## Mouse ileum one day after 9.25 Gy irradiation versus unirradiated, control genotype: oxidized phosphatidylethanolamines

Control-genotype mice received 9.25 Gy of whole-body gamma irradiation and their ileum was collected one day later, after saline perfusion, for comparison with ileum from unirradiated mice. Oxygenated phosphatidylethanolamines were measured because lipoxygenase-catalysed PE oxidation is a signal for ferroptotic cell death.

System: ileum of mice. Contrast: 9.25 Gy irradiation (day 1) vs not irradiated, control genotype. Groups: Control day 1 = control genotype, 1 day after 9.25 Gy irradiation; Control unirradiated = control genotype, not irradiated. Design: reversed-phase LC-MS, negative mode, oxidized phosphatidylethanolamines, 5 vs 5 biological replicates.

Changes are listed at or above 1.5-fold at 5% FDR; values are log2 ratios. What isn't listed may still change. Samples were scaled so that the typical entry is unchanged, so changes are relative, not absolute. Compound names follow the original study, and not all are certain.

Of 77 compounds compared, 2 were higher and none lower in “Control day 1” than in “Control unirradiated”.

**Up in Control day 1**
PE 44:5;O3; +1.5, 5/5 agree
PE 42:5;O3; +1.4, 5/5 agree

Both species that rise, PE 44:5;O3 and PE 42:5;O3, carry three added oxygens on a polyunsaturated PE. Only sum compositions are given, so the oxidized chain is not identified.